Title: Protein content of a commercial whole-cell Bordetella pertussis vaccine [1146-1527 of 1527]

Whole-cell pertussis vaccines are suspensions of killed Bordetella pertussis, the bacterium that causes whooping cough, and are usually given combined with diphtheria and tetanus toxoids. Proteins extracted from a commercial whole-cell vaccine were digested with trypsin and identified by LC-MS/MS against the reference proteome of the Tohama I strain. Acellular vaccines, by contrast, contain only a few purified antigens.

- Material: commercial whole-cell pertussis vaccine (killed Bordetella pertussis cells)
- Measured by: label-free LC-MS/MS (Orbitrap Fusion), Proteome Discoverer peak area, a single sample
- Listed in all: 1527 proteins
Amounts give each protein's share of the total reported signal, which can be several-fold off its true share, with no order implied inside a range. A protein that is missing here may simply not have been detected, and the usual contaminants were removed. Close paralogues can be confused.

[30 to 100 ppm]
{"gene": "accC", "name": "Biotin carboxylase"}
{"gene": "anmK", "name": "Anhydro-N-acetylmuramic acid kinase"}
{"gene": "apt", "name": "Adenine phosphoribosyltransferase"}
{"gene": "bioC", "name": "Malonyl-[acyl-carrier protein] O-methyltransferase"}
{"gene": "bioD", "name": "ATP-dependent dethiobiotin synthetase BioD"}
{"gene": "BP0043", "name": "Putative exported protein"}
{"gene": "BP0060", "name": "Type II toxin-antitoxin system HipA family toxin"}
{"gene": "BP0121", "name": "Probable extracellular solute-binding protein"}
{"gene": "BP0122", "name": "Sugar ABC transporter, ATP-binding protein"}
{"gene": "BP0153", "name": "Probable dioxygenase"}
{"gene": "BP0178", "name": "Putative lipoprotein"}
{"gene": "BP0198", "name": "Putative GntR-family transcriptional regulator"}
{"gene": "BP0202", "name": "Transposase"}
{"gene": "BP0247", "name": "tRNA threonylcarbamoyladenosine biosynthesis protein TsaE"}
{"gene": "BP0294", "name": "Putative 5'(3')-deoxyribonucleotidase"}
{"gene": "BP0342", "name": "Uncharacterized protein"}
{"gene": "BP0354", "name": "Probable ornithine cyclodeaminase"}
{"gene": "BP0356", "name": "GntR-family transcription regulator"}
{"gene": "BP0363", "name": "Probable extracellular solute-binding protein"}
{"gene": "BP0380", "name": "Putative Sodium:sulfate symportert"}
{"gene": "BP0419", "name": "LysR-family transcriptional regulator"}
{"gene": "BP0450", "name": "DUF1653 domain-containing protein"}
{"gene": "BP0487", "name": "Probable amidase"}
{"gene": "BP0529", "name": "Autotransporter"}
{"gene": "BP0548", "name": "SnoaL-like domain-containing protein"}
{"gene": "BP0557", "name": "Putative membrane protein"}
{"gene": "BP0576", "name": "XdhC family protein"}
{"gene": "BP0721", "name": "Probable aminotransferase"}
{"gene": "BP0735", "name": "Putative exported protein"}
{"gene": "BP0744", "name": "Putative transcriptional regulator"}
{"gene": "BP0785", "name": "Putative mechanosensitive channel protein"}
{"gene": "BP0807", "name": "Putative exported protein"}
{"gene": "BP0829", "name": "Putative transcriptional regulator"}
{"gene": "BP0878", "name": "Putative phospholipase"}
{"gene": "BP0924", "name": "Putative transcriptional regulator"}
{"gene": "BP0941", "name": "Putative phosphoglycolate phosphatase"}
{"gene": "BP0976", "name": "Nudix hydrolase domain-containing protein"}
{"gene": "BP0983", "name": "LysR-family transcriptional regulator"}
{"gene": "BP0992", "name": "Tw-component sensor kinase"}
{"gene": "BP0998", "name": "Ribosomal RNA small subunit methyltransferase E"}
{"gene": "BP1010", "name": "Putative acetyltransferase"}
{"gene": "BP1083", "name": "Putative membrane protein"}
{"gene": "BP1088", "name": "UPF0761 membrane protein BP1088"}
{"gene": "BP1129", "name": "LysR-family transcriptional regulator"}
{"gene": "BP1156", "name": "Conserved hypotheticals protein"}
{"gene": "BP1192", "name": "Putative exported protein"}
{"gene": "BP1205", "name": "Polyketide cyclase / dehydrase and lipid transport"}
{"gene": "BP1244", "name": "Pseudouridine synthase"}
{"gene": "BP1448", "name": "Medium/long-chain acyl-CoA thioesterase YigI"}
{"gene": "BP1500", "name": "Putative IIa component of sugar transport PTS system"}
{"gene": "BP1605", "name": "Putative iron binding protein"}
{"gene": "BP1746", "name": "Putative peptidoglycan-binding protein"}
{"gene": "BP1756", "name": "SAM-dependent MTase RsmB/NOP-type domain-containing protein"}
{"gene": "BP1815", "name": "MOSC domain-containing protein"}
{"gene": "BP1865", "name": "GntR-family transcriptional regulator"}
{"gene": "BP1909", "name": "DNA-3-methyladenine glycosylase"}
{"gene": "BP1939", "name": "Putative ArsR-family transcriptional regulator"}
{"gene": "BP1948", "name": "Branched-chain amino acid-binding protein"}
{"gene": "BP2011", "name": "Protein-arginine rhamnosyltransferase"}
{"gene": "BP2060", "name": "Spermidine synthase"}
{"gene": "BP2072", "name": "Putative lipoprotein"}
{"gene": "BP2076", "name": "Putative efflux system transmembrane protein"}
{"gene": "BP2111", "name": "Microcystinase C"}
{"gene": "BP2150", "name": "DUF1428 family protein"}
{"gene": "BP2153", "name": "Putative exported protein"}
{"gene": "BP2226", "name": "Anti-sigma factor antagonist"}
{"gene": "BP2333", "name": "Putative dioxygenase"}
{"gene": "BP2336", "name": "Probable Fe(2+)-trafficking protein"}
{"gene": "BP2344", "name": "Arsenate reductase"}
{"gene": "BP2348", "name": "Putrescine-binding periplasmic protein"}
{"gene": "BP2364", "name": "Putative GntR-family transcriptional regulator"}
{"gene": "BP2394", "name": "Putative binding-protein-dependent transport permease"}
{"gene": "BP2429", "name": "DNA repair protein RecO"}
{"gene": "BP2569", "name": "Putative lipoprotein"}
{"gene": "BP2616", "name": "ABC transport protein, periplasmic component"}
{"gene": "BP2653", "name": "Putative exported protein"}
{"gene": "BP2688", "name": "Putative integral membrane zinc-metalloprotease"}
{"gene": "BP2745", "name": "Putative ABC transport protein, ATP-binding component"}
{"gene": "BP2767", "name": "UPF0434 protein BP2767"}
{"gene": "BP2804", "name": "Putative iron-sulfur protein"}
{"gene": "BP2825", "name": "Putative GntR-family transcriptional regulatory protein"}
{"gene": "BP2857", "name": "Putative LysR-family transcriptional regulator"}
{"gene": "BP2937", "name": "Quercetin 2,3-dioxygenase"}
{"gene": "BP2966", "name": "Probable carboxylesterase"}
{"gene": "BP2981", "name": "Putative AsnC-family transcriptional regulator"}
{"gene": "BP2991", "name": "Acyl carrier protein"}
{"gene": "BP3009", "name": "Putative D-amino acid dehydrogenase small subunit"}
{"gene": "BP3064", "name": "Putative transcriptional regulator"}
{"gene": "BP3131", "name": "Putative oxygenase"}
{"gene": "BP3176", "name": "Probable GntR-family transcriptional regulator"}
{"gene": "BP3190", "name": "TetR-family transcriptional regulator"}
{"gene": "BP3241", "name": "Putative chorismate-binding enzyme"}
{"gene": "BP3242", "name": "branched-chain-amino-acid transaminase"}
{"gene": "BP3268", "name": "Putative membrane-bound transglycolase"}
{"gene": "BP3296", "name": "Poly(3-hydroxybutyrate) depolymerase"}
{"gene": "BP3304", "name": "Putative enoyl-CoA hydratase"}
{"gene": "BP3468", "name": "Molybdenum cofactor sulfurase middle domain-containing protein"}
{"gene": "BP3498", "name": "Decarboxylase"}
{"gene": "BP3503", "name": "LysR-family transcriptional regulator"}
{"gene": "BP3540", "name": "DUF3579 domain-containing protein"}
{"gene": "BP3547", "name": "GntR family regulatory protein"}
{"gene": "BP3568", "name": "Putative exported protein"}
{"gene": "BP3575", "name": "Putative exported protein"}
{"gene": "BP3576", "name": "ABC transporter ATP-binding protein"}
{"gene": "BP3577", "name": "ABC transporter ATP-binding protein"}
{"gene": "BP3580", "name": "Intracellular PHB depolymerase"}
{"gene": "BP3585", "name": "NADPH-dependent FMN reductase-like domain-containing protein"}
{"gene": "BP3650", "name": "Putative cytochrome C"}
{"gene": "BP3682", "name": "Putative dehydrogenase"}
{"gene": "BP3693", "name": "LysR family regulatoy protein"}
{"gene": "BP3710", "name": "TetR-family transcriptional regulator"}
{"gene": "BP3756", "name": "Putative exported protein"}
{"gene": "BP3802", "name": "Putative extracellular solute-binding protein"}
{"gene": "BP3808", "name": "Uncharacterized protein"}
{"gene": "BP3837", "name": "HTH cro/C1-type domain-containing protein"}
{"gene": "BP3846", "name": "TetR family transcriptional regulator"}
{"gene": "BP3856", "name": "Putative taurine catabolism dioxygenase"}
{"gene": "bplA", "name": "Probable oxidoreductase"}
{"gene": "bplF", "name": "Lipopolysaccharide biosynthesis protein"}
{"gene": "bsp22", "name": "Putative secreted protein"}
{"gene": "cydB", "name": "Cytochrome D ubiquinol oxidase subunit II"}
{"gene": "def1", "name": "Peptide deformylase 1"}
{"gene": "dnaG", "name": "DNA primase"}
{"gene": "fimX", "name": "Fimbrial protein FimX"}
{"gene": "folA", "name": "Dihydrofolate reductase"}
{"gene": "folK", "name": "2-amino-4-hydroxy-6-hydroxymethyldihydropteridi ne pyrophosphokinase"}
{"gene": "gabD", "name": "Succinate-semialdehyde dehydrogenase"}
{"gene": "glcD", "name": "Glycolate oxidase subunit"}
{"gene": "glnG", "name": "Nitrogen regulation protein NR(I)"}
{"gene": "glnL", "name": "Nitrogen regulation protein NR(II)"}
{"gene": "greB", "name": "Transcription elongation factor GreB"}
{"gene": "hemA", "name": "Glutamyl-tRNA reductase"}
{"gene": "hisI", "name": "Phosphoribosyl-AMP cyclohydrolase"}
{"gene": "infA2", "name": "Translation initiation factor IF-1 2"}
{"gene": "ispF", "name": "2-C-methyl-D-erythritol 2,4-cyclodiphosphate synthase"}
{"gene": "kup", "name": "Probable potassium transport system protein Kup"}
{"gene": "lolB", "name": "Outer-membrane lipoprotein LolB"}
{"gene": "miaA", "name": "tRNA dimethylallyltransferase"}
{"gene": "mreC", "name": "Cell shape-determining protein MreC"}
{"gene": "msrA", "name": "Peptide methionine sulfoxide reductase MsrA"}
{"gene": "msrB", "name": "Peptide methionine sulfoxide reductase MsrB"}
{"gene": "mutL", "name": "DNA mismatch repair protein MutL"}
{"gene": "ndh", "name": "Putative NADH dehydrogenase"}
{"gene": "nemA", "name": "N-ethylmaleimide reductase"}
{"gene": "phoR", "name": "Phosphate regulon sensor protein"}
{"gene": "potA", "name": "Spermidine/putrescine import ATP-binding protein PotA"}
{"gene": "ptlF", "name": "Type IV secretion system protein PtlF"}
{"gene": "queE", "name": "7-carboxy-7-deazaguanine synthase"}
{"gene": "rbfA", "name": "Ribosome-binding factor A"}
{"gene": "relA", "name": "Putative GTP pyrophosphokinase"}
{"gene": "rplC", "name": "Large ribosomal subunit protein uL3"}
{"gene": "rplM", "name": "Large ribosomal subunit protein uL13"}
{"gene": "rpoZ", "name": "DNA-directed RNA polymerase subunit omega"}
{"gene": "rpsS", "name": "Small ribosomal subunit protein uS19"}
{"gene": "secB", "name": "Protein-export protein SecB"}
{"gene": "secG", "name": "Protein-export membrane protein"}
{"gene": "thiL", "name": "Thiamine-monophosphate kinase"}
{"gene": "trmD", "name": "tRNA (guanine-N(1)-)-methyltransferase"}
{"gene": "truA", "name": "tRNA pseudouridine synthase A"}
{"gene": "tsaD", "name": "tRNA N6-adenosine threonylcarbamoyltransferase"}
{"gene": "xseA", "name": "Exodeoxyribonuclease 7 large subunit"}

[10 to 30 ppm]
{"gene": "aceA", "description": "Putative isocitrate lyase"}
{"gene": "ackA", "description": "Acetate kinase"}
{"gene": "alr", "description": "Alanine racemase"}
{"gene": "BP0048", "description": "Methionine biosynthesis protein MetW"}
{"gene": "BP0053", "description": "Putative aspartate/glutamate racemase"}
{"gene": "BP0191", "description": "Putative exported protein"}
{"gene": "BP0204", "description": "Putative restriction endonuclease"}
{"gene": "BP0251", "description": "LysR family transcriptional regulator"}
{"gene": "BP0381", "description": "Putative TetR-family transcriptional regulator"}
{"gene": "BP0403", "description": "Putative exported protein"}
{"gene": "BP0433", "description": "Probable LysR-family transcriptional regulator"}
{"gene": "BP0452", "description": "Putative exported protein"}
{"gene": "BP0461", "description": "Putative exported protein"}
{"gene": "BP0474", "description": "Choloylglycine hydrolase"}
{"gene": "BP0506", "description": "Uncharacterized protein"}
{"gene": "BP0569", "description": "SAM-dependent MTase RsmB/NOP-type domain-containing protein"}
{"gene": "BP0570", "description": "Putative exported protein"}
{"gene": "BP0582", "description": "Putative isochorismatase"}
{"gene": "BP0608", "description": "Putative peptidase"}
{"gene": "BP0612", "description": "Putative exported protein"}
{"gene": "BP0613", "description": "Probable transcriptional regulator"}
{"gene": "BP0630", "description": "Probable transcriptional regulator"}
{"gene": "BP0634", "description": "Probable acyl-CoA dehydrogenase"}
{"gene": "BP0643", "description": "LysR-family transcriptional regulator"}
{"gene": "BP0680", "description": "Glutaredoxin"}
{"gene": "BP0707", "description": "Putative regulatory protein FmdB zinc ribbon domain-containing protein"}
{"gene": "BP0740", "description": "Putative DNA methylase"}
{"gene": "BP0888", "description": "GntR-family transcriptional regulator"}
{"gene": "BP0960", "description": "Histone deacetylase family protein"}
{"gene": "BP0982", "description": "Putative RNA pseudouridylate synthase"}
{"gene": "BP1163", "description": "Probable short-chain dehydrogenase"}
{"gene": "BP1218", "description": "Putative exported protein"}
{"gene": "BP1225", "description": "Putative Ecf-type RNA polymerase sigma factor"}
{"gene": "BP1242", "description": "Probable LysR-family transcriptional regulator"}
{"gene": "BP1291", "description": "RES domain-containing protein"}
{"gene": "BP1292", "description": "Putative exported protein"}
{"gene": "BP1302", "description": "Putative exported protein"}
{"gene": "BP1314", "description": "Putative exported protein"}
{"gene": "BP1319", "description": "GntR-family transcriptional regulator"}
{"gene": "BP1344", "description": "Autotransporter"}
{"gene": "BP1349", "description": "Putative GntR-family transcriptional regulator"}
{"gene": "BP1363", "description": "Putative amino-acid ABC transporter, permease protein"}
{"gene": "BP1413", "description": "SPOR domain-containing protein"}
{"gene": "BP1449", "description": "Putative membrane protein"}
{"gene": "BP1468", "description": "DUF3305 domain-containing protein"}
{"gene": "BP1477", "description": "LysR family transcriptional regulator"}
{"gene": "BP1530", "description": "Putative transcriptional regulator"}
{"gene": "BP1531", "description": "Putative arginase"}
{"gene": "BP1532", "description": "Putative amino acid-binding periplasmic protein"}
{"gene": "BP1539", "description": "Probable LysR-familyt ranscriptional regulator"}
{"gene": "BP1541", "description": "Cys-tRNA(Pro)/Cys-tRNA(Cys) deacylase"}
{"gene": "BP1547", "description": "PD-(D/E)XK endonuclease-like domain-containing protein"}
{"gene": "BP1607", "description": "Probable LysR-family transcriptional regulator"}
{"gene": "BP1708", "description": "Putative exported protein"}
{"gene": "BP1761", "description": "Probable ABC transporter ATP-binding protein"}
{"gene": "BP1766", "description": "Putative exported protein"}
{"gene": "BP1894", "description": "HTH marR-type domain-containing protein"}
{"gene": "BP1896", "description": "Peptidase C45 hydrolase domain-containing protein"}
{"gene": "BP1899", "description": "Putative transcriptional regulator"}
{"gene": "BP1920", "description": "Putative exported protein"}
{"gene": "BP1924", "description": "Probable TetR-family transcriptional regulator"}
{"gene": "BP1946", "description": "MarR-family transcriptional regulator"}
{"gene": "BP1983", "description": "Putative extracellular solute-binding protein"}
{"gene": "BP1984", "description": "Putative oligopeptide transport system permease protein"}
{"gene": "BP1985", "description": "Putative oligopeptide transport integral membrane protein"}
{"gene": "BP2049", "description": "Putative sulfate transporter"}
{"gene": "BP2055", "description": "Putative periplasmic substrate-binding protein"}
{"gene": "BP2067", "description": "Superoxide dismutase"}
{"gene": "BP2070", "description": "Putative ABC-transporter ATP-binding component"}
{"gene": "BP2071", "description": "Putative molybdenum-binding protein"}
{"gene": "BP2073", "description": "PNPLA domain-containing protein"}
{"gene": "BP2093", "description": "Enoyl-CoA hydratase/isomerase-like protein"}
{"gene": "BP2147", "description": "Putative exported protein"}
{"gene": "BP2178", "description": "Putative ABC transporter, ATP-binding subunit"}
{"gene": "BP2211", "description": "Putative conserved DNA-binding protein"}
{"gene": "BP2216", "description": "Putative transcriptional regulator (MarR family)"}
{"gene": "BP2231", "description": "Putative exported protein"}
{"gene": "BP2303", "description": "Putative aldehyde dehydrogenase"}
{"gene": "BP2319", "description": "Putative transcriptional regulator"}
{"gene": "BP2323", "description": "Conserved hypothetical membrane protein"}
{"gene": "BP2334", "description": "Putative ATP-dependent helicase"}
{"gene": "BP2350", "description": "Globin-like protein"}
{"gene": "BP2400", "description": "Putative coenzyme A transferase subunit"}
{"gene": "BP2411", "description": "Heme-binding protein"}
{"gene": "BP2419", "description": "Probable LysR-family transcriptional regulator"}
{"gene": "BP2423", "description": "DUF2497 domain-containing protein"}
{"gene": "BP2425", "description": "Putative exported protein"}
{"gene": "BP2475", "description": "Smr domain-containing protein"}
{"gene": "BP2490", "description": "Putative cytochrome"}
{"gene": "BP2542", "description": "DUF2889 domain-containing protein"}
{"gene": "BP2609", "description": "MBL fold metallo-hydrolase"}
{"gene": "BP2610", "description": "Putative solute transport protein"}
{"gene": "BP2618", "description": "Putative transcriptional regulator"}
{"gene": "BP2632", "description": "Putative GTP-binding protein"}
{"gene": "BP2660", "description": "6-carboxy-5,6,7,8-tetrahydropterin synthase"}
{"gene": "BP2701", "description": "Putative membrane transport protein"}
{"gene": "BP2714", "description": "Putative lipoprotein"}
{"gene": "BP2755", "description": "Putative exported protein"}
{"gene": "BP2802", "description": "Putative exported protein"}
{"gene": "BP2820", "description": "Putative alcohol dehydrogenase"}
{"gene": "BP2869", "description": "DUF2817 domain-containing protein"}
{"gene": "BP2870", "description": "Putative acid CoA ligase"}
{"gene": "BP2873", "description": "Putative exported protein"}
{"gene": "BP2882", "description": "Putative lysR-family transcriptional regulator"}
{"gene": "BP2886", "description": "Putative lipoprotein"}
{"gene": "BP2894", "description": "Putative LysR-family transcriptional regulator"}
{"gene": "BP2927", "description": "Putative integral membrane protein"}
{"gene": "BP2946", "description": "Putative arsR-family transcriptional regulator"}
{"gene": "BP2994", "description": "Possible membrane protein"}
{"gene": "BP3061", "description": "5-formyltetrahydrofolate cyclo-ligase"}
{"gene": "BP3073", "description": "Putative acyltransferase"}
{"gene": "BP3083", "description": "Putative regulatory protein"}
{"gene": "BP3110", "description": "Probable MerR-family transcriptional regulator"}
{"gene": "BP3118", "description": "Fido domain-containing protein"}
{"gene": "BP3147", "description": "Putative glycosyltranferase"}
{"gene": "BP3159", "description": "Putative extracellular solute-binding protein"}
{"gene": "BP3181", "description": "SpoVR family protein"}
{"gene": "BP3250", "description": "Gamma-glutamylcyclotransferase"}
{"gene": "BP3255", "description": "Putative LysR-family transcriptional regulator"}
{"gene": "BP3305", "description": "Putative enoyl-CoA hydratase/isomerase"}
{"gene": "BP3306", "description": "Uncharacterized protein"}
{"gene": "BP3322", "description": "Putative binding-protein-dependent transport protein"}
{"gene": "BP3350", "description": "Two component response regulator"}
{"gene": "BP3388", "description": "Phage-related putative membrane protein"}
{"gene": "BP3401", "description": "AB hydrolase-1 domain-containing protein"}
{"gene": "BP3437", "description": "MoaB/Mog domain-containing protein"}
{"gene": "BP3446", "description": "LysR family transcriptional regulator"}
{"gene": "BP3448", "description": "DUF2946 family protein"}
{"gene": "BP3472", "description": "16S rRNA (Guanine(966)-N(2))-methyltransferase RsmD"}
{"gene": "BP3525", "description": "tRNA-uridine aminocarboxypropyltransferase"}
{"gene": "BP3604", "description": "Putative membrane protein"}
{"gene": "BP3667", "description": "GntR family regulatory proteins"}
{"gene": "BP3673", "description": "LysR-family transcriptional regulator"}
{"gene": "BP3686", "description": "GAF domain-containing protein"}
{"gene": "BP3699", "description": "GntR family transcriptional regulator"}
{"gene": "BP3706", "description": "Putative enoyl-CoA hydratase/isomerase family protein"}
{"gene": "BP3707", "description": "Putative exported protein"}
{"gene": "BP3708", "description": "Putative zinc-binding dehydrogenase"}
{"gene": "BP3724", "description": "NrtR DNA-binding winged helix domain-containing protein"}
{"gene": "BP3738", "description": "SURF1-like protein"}
{"gene": "BP3815", "description": "HlyD family secretion protein"}
{"gene": "BP3845", "description": "Nitroreductase family protein"}
{"gene": "BP3854", "description": "ABC transporter ATP-binding protein"}
{"gene": "BP3862", "description": "Putative extracellular solute-binding protein"}
{"gene": "bplB", "description": "Probable acetyltransferase"}
{"gene": "bplL", "description": "Lipopolysaccharide biosynthesis protein"}
{"gene": "brg1", "description": "LysR family transcriptional regulator"}
{"gene": "bscJ", "description": "Putative type III secretion protein"}
{"gene": "bscU", "description": "Putative type III secretion protein"}
{"gene": "citE", "description": "Putative citrate lyase beta chain"}
{"gene": "cyaE", "description": "Protein CyaE"}
{"gene": "glcF", "description": "Glycolate oxidase iron-sulfur subunit"}
{"gene": "glpR", "description": "Glycerol-3-phosphate regulon repressor protein"}
{"gene": "gph", "description": "Putative phosphoglycolate phosphatase"}
{"gene": "hemH", "description": "Ferrochelatase"}
{"gene": "hslV", "description": "ATP-dependent protease subunit HslV"}
{"gene": "ihfA", "description": "Integration host factor subunit alpha"}
{"gene": "ihfB", "description": "Integration host factor subunit beta"}
{"gene": "iscU", "description": "Iron-sulfur cluster assembly scaffold protein IscU"}
{"gene": "kdkA", "description": "3-deoxy-D-manno-octulosonic acid kinase"}
{"gene": "lolC", "description": "Lipoprotein releasing system transmembrane protein"}
{"gene": "metR", "description": "Transcriptional regulatory protein"}
{"gene": "moaA", "description": "GTP 3',8-cyclase"}
{"gene": "modC", "description": "Molybdenum import ATP-binding protein ModC"}
{"gene": "mrcA", "description": "Penicillin-binding protein 1A"}
{"gene": "nodI", "description": "Nod factor export ATP-binding protein I"}
{"gene": "phbC", "description": "Poly-beta-hydroxybutyrate polymerase"}
{"gene": "phg", "description": "Autotransporter"}
{"gene": "priA", "description": "Primosomal protein N'"}
{"gene": "prpD", "description": "2-methylcitrate dehydratase"}
{"gene": "psiF", "description": "Phosphate starvation-inducible protein"}
{"gene": "ptlC", "description": "Type IV secretion system protein PtlC"}
{"gene": "rhlE", "description": "ATP-dependent RNA helicase RhlE"}
{"gene": "rlmH", "description": "Ribosomal RNA large subunit methyltransferase H"}
{"gene": "rlmN", "description": "Dual-specificity RNA methyltransferase RlmN"}
{"gene": "rnhA", "description": "Ribonuclease H"}
{"gene": "rsgA", "description": "Small ribosomal subunit biogenesis GTPase RsgA"}
{"gene": "sigE", "description": "RNA polymerase sigma factor"}
{"gene": "tatB", "description": "Sec-independent protein translocase protein TatB"}
{"gene": "tesA", "description": "Acyl-CoA thioesterase I"}
{"gene": "tilS", "description": "tRNA(Ile)-lysidine synthase"}
{"gene": "ubiC", "description": "Probable chorismate pyruvate-lyase"}
{"gene": "uppP", "description": "Undecaprenyl-diphosphatase"}
{"gene": "ureG", "description": "Urease accessory protein UreG"}

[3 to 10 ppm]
{"symbol": "bioF", "protein_name": "Putative 8-amino-7-oxononanoate synthase"}
{"symbol": "BP0291", "protein_name": "Probable LysR-family transcriptional regulator"}
{"symbol": "BP0305", "protein_name": "High-affinity branched-chain amino acid transporter, ATP-binding protein"}
{"symbol": "BP0441", "protein_name": "MerR-family transcriptional regulator"}
{"symbol": "BP0462", "protein_name": "ABC-transporter, ATP-binding component"}
{"symbol": "BP0578", "protein_name": "Amidohydrolase-related domain-containing protein"}
{"symbol": "BP0650", "protein_name": "LysR-family transcriptional regulator"}
{"symbol": "BP0665", "protein_name": "Thymidine diphosphoglucose 4,6-dehydratase"}
{"symbol": "BP0805", "protein_name": "Probable transcriptional regulator"}
{"symbol": "BP1058", "protein_name": "Putative membrane protein"}
{"symbol": "BP1548", "protein_name": "Putative nuclease/helicase"}
{"symbol": "BP1674", "protein_name": "Probable LysR-family transcriptional regulator"}
{"symbol": "BP1712", "protein_name": "IMPACT family member yigZ"}
{"symbol": "BP1771", "protein_name": "DUF924 family protein"}
{"symbol": "BP1954", "protein_name": "Putative monooxygenase"}
{"symbol": "BP2063", "protein_name": "Enoyl-CoA hydratase"}
{"symbol": "BP2314", "protein_name": "dTTP/UTP pyrophosphatase"}
{"symbol": "BP2418", "protein_name": "Putative ABC transport protein, substrate-binding component"}
{"symbol": "BP2838", "protein_name": "Putative hydrolase"}
{"symbol": "BP3422", "protein_name": "ATP-dependent DNA helicase"}
{"symbol": "BP3515", "protein_name": "Histidine-specific methyltransferase SAM-dependent domain-containing protein"}
{"symbol": "bplG", "protein_name": "Probable sugar transferase"}
{"symbol": "dinP", "protein_name": "DNA polymerase IV"}
{"symbol": "gatC", "protein_name": "Aspartyl/glutamyl-tRNA(Asn/Gln) amidotransferase subunit C"}
{"symbol": "glcE", "protein_name": "Glycolate oxidase subunit"}
{"symbol": "mltG", "protein_name": "Endolytic murein transglycosylase"}
{"symbol": "nudC", "protein_name": "NADH pyrophosphatase"}
{"symbol": "ptpA", "protein_name": "Low molecular weight protein-tyrosine-phosphatase"}
{"symbol": "rluD", "protein_name": "Pseudouridine synthase"}
{"symbol": "ruvC", "protein_name": "Crossover junction endodeoxyribonuclease RuvC"}
{"symbol": "uvrC", "protein_name": "UvrABC system protein C"}
{"symbol": "ydiU", "protein_name": "Protein nucleotidyltransferase YdiU"}

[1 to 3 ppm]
{"gene": "BP2705", "name": "Putative molybdenum-binding protein"}
{"gene": "BP3518", "name": "Putative phospholipase D family protein"}
{"gene": "BP3759", "name": "Mce related protein"}
{"gene": "rppH", "name": "RNA pyrophosphohydrolase"}
{"gene": "tdcB", "name": "Threonine dehydratase catabolic"}